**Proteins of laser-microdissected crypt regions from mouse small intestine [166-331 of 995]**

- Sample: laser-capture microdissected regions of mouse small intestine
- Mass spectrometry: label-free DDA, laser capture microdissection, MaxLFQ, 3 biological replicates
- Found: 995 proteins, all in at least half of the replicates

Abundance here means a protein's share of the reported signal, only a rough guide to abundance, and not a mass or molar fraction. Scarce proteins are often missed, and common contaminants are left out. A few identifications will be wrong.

Protein disulfide-isomerase A3 (Pdia3): 0.096%; Mannosyl-oligosaccharide glucosidase (Mogs): 0.094%; Transcription intermediary factor 1-beta (Trim28): 0.093%; Beta-1,4 N-acetylgalactosaminyltransferase 2 (B4galnt2): 0.093%; Barrier-to-autointegration factor (Banf1): 0.092%; ATP-dependent RNA helicase DDX3X (Ddx3x): 0.092%; Endoplasmin (Hsp90b1): 0.091%; Ribonuclease inhibitor (Rnh1): 0.089%; Mucin-13 (Muc13): 0.089%; Alpha-actinin-1 (Actn1): 0.089%; Lysophospholipase D GDPD1 (Gdpd1): 0.088%; Signal peptidase complex catalytic subunit SEC11A (Sec11a): 0.088%; Signal recognition particle receptor subunit beta (Srprb): 0.088%; Glutamine--fructose-6-phosphate aminotransferase [isomerizing] 1 (Gfpt1): 0.087%; Cytoplasmic dynein 1 heavy chain 1 (Dync1h1): 0.087%; Heterogeneous nuclear ribonucleoprotein K (Hnrnpk): 0.086%; Small ribosomal subunit protein uS3 (Rps3): 0.086%; Lamina-associated polypeptide 2, isoforms alpha/zeta (Tmpo): 0.086%; Multifunctional protein CAD (Cad): 0.085%.
DDRGK domain-containing protein 1 (Ddrgk1): 0.085%; Periostin (Postn): 0.085%; Polymeric immunoglobulin receptor (Pigr): 0.085%; Peroxiredoxin-like 2A (Prxl2a): 0.085%; NADH-cytochrome b5 reductase 3 (Cyb5r3): 0.085%; MICOS complex subunit Mic60 (Immt): 0.084%; Non-selective voltage-gated ion channel VDAC2 (Vdac2): 0.084%; Heat shock protein 75 kDa, mitochondrial (Trap1): 0.083%; Transmembrane emp24 domain-containing protein 9 (Tmed9): 0.083%; H-2 class I histocompatibility antigen, D-B alpha chain (H2-D1): 0.083%; Unconventional myosin-VI (Myo6): 0.083%; Myosin regulatory light chain 12B (Myl12b): 0.081%; Bifunctional glutamate/proline--tRNA ligase (Eprs1): 0.08%; Spectrin beta chain, non-erythrocytic 1 (Sptbn1): 0.08%; Sarcoplasmic/endoplasmic reticulum calcium ATPase 3 (Atp2a3): 0.08%; Keratin, type I cytoskeletal 18 (Krt18): 0.079%; DNA topoisomerase 2-alpha (Top2a): 0.078%; Ras-related protein Rab-11B (Rab11b): 0.078%; Erlin-2 (Erlin2): 0.078%.
Ras-related protein Rab-1B (Rab1b): 0.078%; Nucleolin (Ncl): 0.077%; Dihydrolipoyllysine-residue succinyltransferase component of 2-oxoglutarate dehydrogenase complex, mitochondrial (Dlst): 0.077%; Carbamoyl-phosphate synthase [ammonia], mitochondrial (Cps1): 0.077%; Small ribosomal subunit protein eS24 (Rps24): 0.077%; Aldehyde dehydrogenase family 3 member A2 (Aldh3a2): 0.076%; Cytochrome b-c1 complex subunit 9 (Uqcr10): 0.076%; Vigilin (Hdlbp): 0.076%; Laminin subunit alpha-2 (Lama2): 0.076%; Large ribosomal subunit protein uL22 (Rpl17): 0.076%; 14-3-3 protein eta (Ywhah): 0.075%; Ras-related protein Rab-2A (Rab2a): 0.075%; Integrin beta-1 (Itgb1): 0.075%; Small ribosomal subunit protein uS15 (Rps13): 0.075%; Vesicular integral-membrane protein VIP36 (Lman2): 0.075%; General vesicular transport factor p115 (Uso1): 0.075%; Polypyrimidine tract-binding protein 1 (Ptbp1): 0.075%; E3 ubiquitin-protein ligase NEDD4 (Nedd4): 0.074%; U5 small nuclear ribonucleoprotein 200 kDa helicase (Snrnp200): 0.074%.
Adipocyte plasma membrane-associated protein (Apmap): 0.073%; Electrogenic aspartate/glutamate antiporter SLC25A12, mitochondrial (Slc25a12): 0.072%; Thioredoxin (Txn): 0.072%; Large ribosomal subunit protein eL15 (Rpl15): 0.072%; Nuclear pore membrane glycoprotein 210 (Nup210): 0.072%; Integrin alpha-1 (Itga1): 0.071%; Cytochrome b-c1 complex subunit Rieske, mitochondrial (Uqcrfs1): 0.071%; Aspartyl/asparaginyl beta-hydroxylase (Asph): 0.07%; Lysosome-associated membrane glycoprotein 2 (Lamp2): 0.07%; Large ribosomal subunit protein eL24 (Rpl24): 0.069%; Cytochrome c1, heme protein, mitochondrial (Cyc1): 0.069%; N-acetylgalactosaminyltransferase 7 (Galnt7): 0.068%; Golgi membrane protein 1 (Golm1): 0.068%; Myosin-14 (Myh14): 0.068%; Guanine nucleotide-binding protein G(i) subunit alpha-2 (Gnai2): 0.067%; Signal peptidase complex catalytic subunit SEC11C (Sec11c): 0.067%; Sarcolemmal membrane-associated protein (Slmap): 0.067%; Profilin-1 (Pfn1): 0.066%; Epiplakin (Eppk1): 0.066%.
Myosin regulatory light polypeptide 9 (Myl9): 0.066%; Prenylcysteine oxidase 1-like (Pcyox1l): 0.066%; Carboxypeptidase D (Cpd): 0.066%; Signal recognition particle subunit SRP68 (Srp68): 0.066%; Desmoplakin (Dsp): 0.065%; Signal recognition particle receptor subunit alpha (Srpra): 0.065%; Nuclear pore complex protein Nup98-Nup96 (Nup98): 0.065%; Nidogen-1 (Nid1): 0.065%; Guanine nucleotide-binding protein G(I)/G(S)/G(T) subunit beta-1 (Gnb1): 0.064%; Proliferation marker protein Ki-67 (Mki67): 0.064%; Filamin-B (Flnb): 0.064%; T-complex protein 1 subunit gamma (Cct3): 0.063%; Signal peptidase complex subunit 3 (Spcs3): 0.063%; Decorin (Dcn): 0.062%; Tubulin beta-4B chain (Tubb4b): 0.061%; Eosinophil peroxidase (Epx): 0.061%; Protein MAL2 (Mal2): 0.061%; Collagen alpha-4(VI) chain (Col6a4): 0.061%; Glycerol-3-phosphate dehydrogenase, mitochondrial (Gpd2): 0.061%.
Cytochrome c oxidase subunit NDUFA4 (Ndufa4): 0.061%; Elastin (Eln): 0.061%; ATPase family AAA domain-containing protein 3A (Atad3a): 0.061%; 14-3-3 protein theta (Ywhaq): 0.06%; Mitochondrial amidoxime reducing component 2 (Mtarc2): 0.06%; Cell growth regulator with EF hand domain protein 1 (Cgref1): 0.06%; Coronin-1C (Coro1c): 0.06%; Olfactomedin-4 (Olfm4): 0.06%; Transformer-2 protein homolog beta (Tra2b): 0.06%; Large ribosomal subunit protein eL31 (Rpl31): 0.06%; 14-3-3 protein zeta/delta (Ywhaz): 0.059%; ATP synthase peripheral stalk subunit F6, mitochondrial (Atp5pf): 0.059%; Small ribosomal subunit protein eS10 (Rps10): 0.059%; Protein ERGIC-53 (Lman1): 0.059%; Peroxiredoxin-1 (Prdx1): 0.059%; Tubulin beta-2B chain (Tubb2b): 0.059%; SERPINE1 mRNA-binding protein 1 (Serbp1): 0.058%; F-actin-capping protein subunit beta (Capzb): 0.058%; NADH dehydrogenase [ubiquinone] 1 alpha subcomplex subunit 13 (Ndufa13): 0.058%.
Mitochondrial proton/calcium exchanger protein (Letm1): 0.058%; Transmembrane protein 33 (Tmem33): 0.057%; Mitochondrial 2-oxoglutarate/malate carrier protein (Slc25a11): 0.057%; Carnitine O-palmitoyltransferase 1, liver isoform (Cpt1a): 0.057%; Regulator of microtubule dynamics protein 3 (Rmdn3): 0.057%; Vinculin (Vcl): 0.056%; Transmembrane 9 superfamily member 4 (Tm9sf4): 0.056%; Large ribosomal subunit protein uL14 (Rpl23): 0.056%; Collagen alpha-5(VI) chain (Col6a5): 0.056%; Arginine--tRNA ligase, cytoplasmic (Rars1): 0.055%; Alpha-mannosidase 2 (Man2a1): 0.055%; Ras-related protein Rab-27A (Rab27a): 0.055%; Protein transport protein Sec61 subunit alpha isoform 1 (Sec61a1): 0.055%; Dehydrogenase/reductase SDR family member 7 (Dhrs7): 0.055%; Transitional endoplasmic reticulum ATPase (Vcp): 0.054%; Prelamin-A/C (Lmna): 0.054%; Heat shock protein HSP 90-beta (Hsp90ab1): 0.054%; Coatomer subunit beta (Copb1): 0.053%; Collagen alpha-2(I) chain (Col1a2): 0.053%.
Destrin (Dstn): 0.053%; Ras-related protein Rab-14 (Rab14): 0.053%; Basement membrane-specific heparan sulfate proteoglycan core protein (Hspg2): 0.053%; Plectin (Plec): 0.052%; Sideroflexin-3 (Sfxn3): 0.052%; Stalled ribosome sensor GCN1 (Gcn1): 0.052%; Aminopeptidase N (Anpep): 0.052%; Aldehyde dehydrogenase X, mitochondrial (Aldh1b1): 0.052%; AP-1 complex subunit beta-1 (Ap1b1): 0.052%; Very-long-chain (3R)-3-hydroxyacyl-CoA dehydratase 3 (Hacd3): 0.051%; Sorting and assembly machinery component 50 homolog (Samm50): 0.051%; Elongation factor 1-alpha 1 (Eef1a1): 0.051%; Lysosome membrane protein 2 (Scarb2): 0.051%; Dimethylaniline monooxygenase [N-oxide-forming] 2 (Fmo2): 0.051%; Long-chain-fatty-acid--CoA ligase 1 (Acsl1): 0.051%; Guanine nucleotide-binding protein subunit beta-4 (Gnb4): 0.051%; Plasmalemma vesicle-associated protein (Plvap): 0.051%; Amine oxidase [copper-containing] 3 (Aoc3): 0.05%; Glycerol-3-phosphate acyltransferase 3 (Gpat3): 0.05%.
Claudin-3 (Cldn3): 0.049%; Cytochrome b5 type B (Cyb5b): 0.049%; Transmembrane emp24 domain-containing protein 5 (Tmed5): 0.049%; 3-ketoacyl-CoA thiolase, mitochondrial (Acaa2): 0.049%; Amine oxidase [flavin-containing] A (Maoa): 0.049%; Serum paraoxonase/lactonase 3 (Pon3): 0.049%; Dolichyl-diphosphooligosaccharide--protein glycosyltransferase subunit STT3B (Stt3b): 0.049%; FACT complex subunit SPT16 (Supt16h): 0.049%; Poly(rC)-binding protein 1 (Pcbp1): 0.048%; Integrin alpha-2 (Itga2): 0.048%; Cullin-associated NEDD8-dissociated protein 1 (Cand1): 0.048%; Beta-1,4 N-acetylgalactosaminyltransferase 1 (B4galnt1): 0.048%; NADH dehydrogenase [ubiquinone] 1 beta subcomplex subunit 5, mitochondrial (Ndufb5): 0.048%; Ras-related protein Ral-A (Rala): 0.048%.